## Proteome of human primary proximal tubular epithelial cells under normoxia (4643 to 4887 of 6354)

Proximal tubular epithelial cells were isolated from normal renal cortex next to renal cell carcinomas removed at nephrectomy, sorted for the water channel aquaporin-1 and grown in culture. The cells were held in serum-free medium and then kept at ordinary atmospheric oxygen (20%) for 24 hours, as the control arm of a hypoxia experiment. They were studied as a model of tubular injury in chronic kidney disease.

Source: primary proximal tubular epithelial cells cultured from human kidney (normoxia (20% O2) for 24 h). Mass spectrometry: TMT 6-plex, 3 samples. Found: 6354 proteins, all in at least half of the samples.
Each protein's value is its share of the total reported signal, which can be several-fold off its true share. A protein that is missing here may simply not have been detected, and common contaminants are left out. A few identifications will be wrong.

| gene | protein name | share (ppm) |
| --- | --- | --- |
| APCDD1L | Protein APCDD1-like | 17 |
| TTC14 | Tetratricopeptide repeat protein 14 | 17 |
| STX17 | Syntaxin-17 | 17 |
| TRIM41 | E3 ubiquitin-protein ligase TRIM41 | 17 |
| CMC1 | COX assembly mitochondrial protein homolog | 17 |
| DIPK1A | Divergent protein kinase domain 1A | 17 |
| PAAF1 | Proteasomal ATPase-associated factor 1 | 17 |
| SUGCT | Succinyl-CoA:glutarate CoA-transferase | 17 |
| ADCY3 | Adenylate cyclase type 3 | 17 |
| ALG13 | UDP-N-acetylglucosamine transferase subunit ALG13 | 17 |
| SREK1IP1 | Protein SREK1IP1 | 17 |
| EFNA1 | Ephrin-A1 | 17 |
| ZDHHC7 | Palmitoyltransferase ZDHHC7 | 17 |
| FBXL4 | F-box/LRR-repeat protein 4 | 17 |
| RICTOR | Rapamycin-insensitive companion of mTOR | 17 |
| CCNL1 | Cyclin-L1 | 17 |
| GXYLT1 | Glucoside xylosyltransferase 1 | 17 |
| BST2 | Bone marrow stromal antigen 2 | 17 |
| HOXA10 | Homeobox protein Hox-A10 | 17 |
| CHPF | Chondroitin sulfate synthase 2 | 17 |
| TCTN1 | Tectonic-1 | 17 |
| NELFB | Negative elongation factor B | 17 |
| LYRM1 | LYR motif-containing protein 1 | 17 |
| METTL3 | N(6)-adenosine-methyltransferase catalytic subunit METTL3 | 17 |
| SPATS2 | Spermatogenesis-associated serine-rich protein 2 | 17 |
| PLP2 | Proteolipid protein 2 | 17 |
| NID1 | Nidogen-1 | 17 |
| PLEKHA6 | Pleckstrin homology domain-containing family A member 6 | 17 |
| AKT2 | RAC-beta serine/threonine-protein kinase | 17 |
| QTRT2 | Queuine tRNA-ribosyltransferase accessory subunit 2 | 16 |
| SMARCAL1 | SWI/SNF-related matrix-associated actin-dependent regulator of chromatin subfamily A-like protein 1 | 16 |
| STK38 | Serine/threonine-protein kinase 38 | 16 |
| ACTR5 | Actin-related protein 5 | 16 |
| WNT5A | Protein Wnt-5a | 16 |
| DIDO1 | Death-inducer obliterator 1 | 16 |
| ERCC3 | General transcription and DNA repair factor IIH helicase/translocase subunit XPB | 16 |
| VPS52 | Vacuolar protein sorting-associated protein 52 homolog | 16 |
| FAT4 | Protocadherin Fat 4 | 16 |
| BCL7C | B-cell CLL/lymphoma 7 protein family member C | 16 |
| MROH1 | Maestro heat-like repeat-containing protein family member 1 | 16 |
| PTDSS2 | Phosphatidylserine synthase 2 | 16 |
| IFT88 | Intraflagellar transport protein 88 homolog | 16 |
| STXBP5 | Syntaxin-binding protein 5 | 16 |
| POLB | DNA polymerase beta | 16 |
| CDK6 | Cyclin-dependent kinase 6 | 16 |
| LIG1 | DNA ligase 1 | 16 |
| MPV17L2 | Mpv17-like protein 2 | 16 |
| PREPL | Prolyl endopeptidase-like | 16 |
| MCM3AP | Germinal-center associated nuclear protein | 16 |
| PRRG1 | Transmembrane gamma-carboxyglutamic acid protein 1 | 16 |
| ECHDC2 | Enoyl-CoA hydratase domain-containing protein 2, mitochondrial | 16 |
| AAK1 | AP2-associated protein kinase 1 | 16 |
| TAX1BP1 | Tax1-binding protein 1 | 16 |
| MTMR1 | Myotubularin-related protein 1 | 16 |
| COMMD1 | COMM domain-containing protein 1 | 16 |
| EVC | EvC complex member EVC | 16 |
| ARB2A | Cotranscriptional regulator ARB2A | 16 |
| CNOT3 | CCR4-NOT transcription complex subunit 3 | 16 |
| IER3IP1 | Immediate early response 3-interacting protein 1 | 16 |
| GNPTG | N-acetylglucosamine-1-phosphotransferase subunit gamma | 16 |
| GTF2E2 | Transcription initiation factor IIE subunit beta | 16 |
| PHYHD1 | Phytanoyl-CoA dioxygenase domain-containing protein 1 | 16 |
| MR1 | Major histocompatibility complex class I-related protein 1 | 16 |
| SNX30 | Sorting nexin-30 | 16 |
| MIDEAS | Mitotic deacetylase-associated SANT domain protein | 16 |
| DDX55 | ATP-dependent RNA helicase DDX55 | 16 |
| SMARCD1 | SWI/SNF-related matrix-associated actin-dependent regulator of chromatin subfamily D member 1 | 16 |
| ARHGEF12 | Rho guanine nucleotide exchange factor 12 | 16 |
| DCAF1 | DDB1- and CUL4-associated factor 1 | 16 |
| MTRF1L | Peptide chain release factor 1-like, mitochondrial | 16 |
| NUPL2 | Nucleoporin-like protein 2 | 16 |
| PICK1 | PRKCA-binding protein | 16 |
| RCOR1 | REST corepressor 1 | 16 |
| EIF2AK4 | eIF-2-alpha kinase GCN2 | 16 |
| RELL1 | RELT-like protein 1 | 16 |
| SLC29A3 | Equilibrative nucleoside transporter 3 | 16 |
| DCTPP1 | dCTP pyrophosphatase 1 | 16 |
| ATG7 | Ubiquitin-like modifier-activating enzyme ATG7 | 16 |
| TTF2 | Transcription termination factor 2 | 16 |
| GATAD2B | Transcriptional repressor p66-beta | 16 |
| ZNF532 | Zinc finger protein 532 | 16 |
| JUND | Transcription factor JunD | 16 |
| SIKE1 | Suppressor of IKBKE 1 | 16 |
| PAIP1 | Polyadenylate-binding protein-interacting protein 1 | 16 |
| WDR6 | WD repeat-containing protein 6 | 16 |
| FOXP1 | Forkhead box protein P1 | 16 |
| TRIM16 | Tripartite motif-containing protein 16 | 16 |
| PEX16 | Peroxisomal membrane protein PEX16 | 16 |
| NAA25 | N-alpha-acetyltransferase 25, NatB auxiliary subunit | 16 |
| HNMT | Histamine N-methyltransferase | 16 |
| YIPF5 | Protein YIPF5 | 16 |
| ARL15 | ADP-ribosylation factor-like protein 15 | 16 |
| NCK1 | SH2/SH3 adapter protein NCK1 | 16 |
| LANCL2 | LanC-like protein 2 | 16 |
| TNS3 | Tensin-3 | 16 |
| TNFRSF10B | Tumor necrosis factor receptor superfamily member 10B | 16 |
| HMGXB4 | HMG domain-containing protein 4 | 16 |
| NSRP1 | Nuclear speckle splicing regulatory protein 1 | 16 |
| PTBP2 | Polypyrimidine tract-binding protein 2 | 16 |
| DDX60 | Probable ATP-dependent RNA helicase DDX60 | 16 |
| APOBEC3C | DNA dC->dU-editing enzyme APOBEC-3C | 16 |
| BCAT1 | Branched-chain-amino-acid aminotransferase, cytosolic | 16 |
| RPAP1 | RNA polymerase II-associated protein 1 | 16 |
| HZGJ | Dynein axonemal assembly factor 10 | 16 |
| ANKZF1 | tRNA endonuclease ANKZF1 | 16 |
| CD74 | HLA class II histocompatibility antigen gamma chain | 16 |
| RAF1 | RAF proto-oncogene serine/threonine-protein kinase | 15 |
| CDR2L | Cerebellar degeneration-related protein 2-like | 15 |
| SPIN1 | Spindlin-1 | 15 |
| RMC1 | Regulator of MON1-CCZ1 complex | 15 |
| ENSA | Alpha-endosulfine | 15 |
| XRN1 | 5'-3' exoribonuclease 1 | 15 |
| GTF2H2 | General transcription factor IIH subunit 2 | 15 |
| AMT | Aminomethyltransferase, mitochondrial | 15 |
| ZNF462 | Zinc finger protein 462 | 15 |
| CSPG4 | Chondroitin sulfate proteoglycan 4 | 15 |
| CYFIP2 | Cytoplasmic FMR1-interacting protein 2 | 15 |
| MFAP3 | Microfibril-associated glycoprotein 3 | 15 |
| PANX1 | Pannexin-1 | 15 |
| CCDC71 | Coiled-coil domain-containing protein 71 | 15 |
| MYL6B | Myosin light chain 6B | 15 |
| RHPN2 | Rhophilin-2 | 15 |
| TRAPPC4 | Trafficking protein particle complex subunit 4 | 15 |
| DHRS3 | Short-chain dehydrogenase/reductase 3 | 15 |
| SLC37A2 | Glucose-6-phosphate exchanger SLC37A2 | 15 |
| PM20D2 | Xaa-Arg dipeptidase | 15 |
| CHORDC1 | Cysteine and histidine-rich domain-containing protein 1 | 15 |
| PSMB9 | Proteasome subunit beta type-9 | 15 |
| TBP | TATA-box-binding protein | 15 |
| TRAF2 | TNF receptor-associated factor 2 | 15 |
| HBP1 | HMG box-containing protein 1 | 15 |
| YTHDF1 | YTH domain-containing family protein 1 | 15 |
| LETM2 | LETM1 domain-containing protein LETM2, mitochondrial | 15 |
| ORC3 | Origin recognition complex subunit 3 | 15 |
| STAT2 | Signal transducer and activator of transcription 2 | 15 |
| MFSD5 | Molybdate-anion transporter | 15 |
| TPMT | Thiopurine S-methyltransferase | 15 |
| USP46 | Ubiquitin carboxyl-terminal hydrolase 46 | 15 |
| MAD2L1 | Mitotic spindle assembly checkpoint protein MAD2A | 15 |
| ROR1 | Inactive tyrosine-protein kinase transmembrane receptor ROR1 | 15 |
| COMMD8 | COMM domain-containing protein 8 | 15 |
| NOSIP | Nitric oxide synthase-interacting protein | 15 |
| NRG1 | Pro-neuregulin-1, membrane-bound isoform | 15 |
| DDX20 | Probable ATP-dependent RNA helicase DDX20 | 15 |
| CLDND1 | Claudin domain-containing protein 1 | 15 |
| BLTP3B | Bridge-like lipid transfer protein family member 3B | 15 |
| PCNP | PEST proteolytic signal-containing nuclear protein | 15 |
| GFUS | GDP-L-fucose synthase | 15 |
| ENOPH1 | Enolase-phosphatase E1 | 15 |
| HSPA14 | Heat shock 70 kDa protein 14 | 15 |
| C19orf53 | Leydig cell tumor 10 kDa protein homolog | 15 |
| VWA5A | von Willebrand factor A domain-containing protein 5A | 15 |
| USP32 | Ubiquitin carboxyl-terminal hydrolase 32 | 15 |
| ERFE | Erythroferrone | 15 |
| HABP4 | Intracellular hyaluronan-binding protein 4 | 15 |
| EHBP1L1 | EH domain-binding protein 1-like protein 1 | 15 |
| PTCD2 | Pentatricopeptide repeat-containing protein 2, mitochondrial | 15 |
| URI1 | Unconventional prefoldin RPB5 interactor 1 | 15 |
| TRIM27 | Zinc finger protein RFP | 15 |
| C2CD2 | C2 domain-containing protein 2 | 15 |
| FAM3A | Family with sequence similarity 3, member A, isoform CRA_c | 15 |
| SETDB1 | Histone-lysine N-methyltransferase SETDB1 | 15 |
| TGS1 | Trimethylguanosine synthase | 15 |
| PSMB10 | Proteasome subunit beta type-10 | 15 |
| SUZ12 | Polycomb protein SUZ12 | 15 |
| VEZF1 | Vascular endothelial zinc finger 1 | 15 |
| NR1H2 | Oxysterols receptor LXR-beta | 15 |
| BNIP2 | BCL2/adenovirus E1B 19 kDa protein-interacting protein 2 | 15 |
| DENND3 | DENN domain-containing protein 3 | 15 |
| BABAM1 | BRISC and BRCA1-A complex member 1 | 15 |
| TFPT | TCF3 fusion partner | 15 |
| STK39 | STE20/SPS1-related proline-alanine-rich protein kinase | 15 |
| TCAIM | T-cell activation inhibitor, mitochondrial | 15 |
| CHM | Rab proteins geranylgeranyltransferase component A 1 | 15 |
| AP4E1 | AP-4 complex subunit epsilon-1 | 15 |
| DCUN1D3 | DCN1-like protein 3 | 15 |
| EGLN1 | Egl nine homolog 1 | 15 |
| CDC16 | Cell division cycle protein 16 homolog | 15 |
| NHLRC2 | NHL repeat-containing protein 2 | 15 |
| PTP4A1 | Protein tyrosine phosphatase type IVA 1 | 15 |
| SLC30A6 | Zinc transporter 6 | 15 |
| CRYZL1 | Quinone oxidoreductase-like protein 1 | 15 |
| ADCK1 | AarF domain-containing protein kinase 1 | 15 |
| LSM7 | U6 snRNA-associated Sm-like protein LSm7 | 15 |
| TCTN2 | Tectonic-2 | 15 |
| POMGNT2 | Protein O-linked-mannose beta-1,4-N-acetylglucosaminyltransferase 2 | 15 |
| IFI35 | Interferon-induced 35 kDa protein | 15 |
| CENPA | Histone H3-like centromeric protein A | 15 |
| FRMD3 | FERM domain-containing protein 3 | 15 |
| SYS1 | Protein SYS1 homolog | 15 |
| SLC9A8 | Sodium/hydrogen exchanger 8 | 14 |
| MAP3K11 | Mitogen-activated protein kinase kinase kinase 11 | 14 |
| SHOC2 | Leucine-rich repeat protein SHOC-2 | 14 |
| FAM50A | Protein FAM50A | 14 |
| IFT81 | Intraflagellar transport protein 81 homolog | 14 |
| REL | Proto-oncogene c-Rel | 14 |
| SLC25A19 | Mitochondrial thiamine pyrophosphate carrier | 14 |
| INTS6 | Integrator complex subunit 6 | 14 |
| SEC14L2 | SEC14-like protein 2 | 14 |
| STS | Steryl-sulfatase | 14 |
| GNPTAB | N-acetylglucosamine-1-phosphotransferase subunits alpha/beta | 14 |
| ADGRG6 | Adhesion G-protein coupled receptor G6 | 14 |
| APOBEC3G | DNA dC->dU-editing enzyme APOBEC-3G | 14 |
| GPR108 | Protein GPR108 | 14 |
| CHD8 | Chromodomain-helicase-DNA-binding protein 8 | 14 |
| PEX2 | Peroxisome biogenesis factor 2 | 14 |
| TLCD3A | TLC domain-containing protein 3A | 14 |
| DMD | Dystrophin | 14 |
| LARP4B | La-related protein 4B | 14 |
| RCN3 | Reticulocalbin-3 | 14 |
| GEMIN4 | Gem-associated protein 4 | 14 |
| UBP1 | Upstream-binding protein 1 | 14 |
| LRP4 | Low-density lipoprotein receptor-related protein 4 | 14 |
| FOXO3 | Forkhead box protein O3 | 14 |
| MORF4L1 | Mortality factor 4-like protein 1 | 14 |
| TNFAIP1 | BTB/POZ domain-containing adapter for CUL3-mediated RhoA degradation protein 2 | 14 |
| RAPGEF2 | Rap guanine nucleotide exchange factor 2 | 14 |
| LMBRD2 | G-protein coupled receptor-associated protein LMBRD2 | 14 |
| ZDHHC4 | Palmitoyltransferase ZDHHC4 | 14 |
| NECTIN3 | Nectin-3 | 14 |
| RABEP1 | Rab GTPase-binding effector protein 1 | 14 |
| SMPDL3B | Acid sphingomyelinase-like phosphodiesterase 3b | 14 |
| CCDC88A | Girdin | 14 |
| KNOP1 | Lysine-rich nucleolar protein 1 | 14 |
| BAK1 | Bcl-2 homologous antagonist/killer | 14 |
| PRPSAP2 | Phosphoribosyl pyrophosphate synthase-associated protein 2 | 14 |
| IFFO2 | Intermediate filament family orphan 2 | 14 |
| NRCAM | Neuronal cell adhesion molecule | 14 |
| CBR3 | Carbonyl reductase [NADPH] 3 | 14 |
| PNPO | Pyridoxine-5'-phosphate oxidase | 14 |
| ZFYVE16 | Zinc finger FYVE domain-containing protein 16 | 14 |
| FMC1 | Protein FMC1 homolog | 14 |
| VAV2 | Guanine nucleotide exchange factor VAV2 | 14 |
| TMEM169 | Transmembrane protein 169 | 14 |
| GIT2 | ARF GTPase-activating protein GIT2 | 14 |
| EIF2B2 | Translation initiation factor eIF2B subunit beta | 14 |
| MFSD8 | Major facilitator superfamily domain-containing protein 8 | 14 |
| SDE2 | Splicing regulator SDE2 | 14 |
| J3KTA2 | LYR motif-containing protein 9 | 14 |
| TXNL4A | Thioredoxin-like protein 4A | 14 |
| PIP4K2C | Phosphatidylinositol 5-phosphate 4-kinase type-2 gamma | 14 |
| SYT11 | Synaptotagmin-11 | 14 |
| GTF2IRD1 | General transcription factor II-I repeat domain-containing protein 1 | 14 |
| AS3MT | Arsenite methyltransferase | 14 |
| TRRAP | Transformation/transcription domain-associated protein | 14 |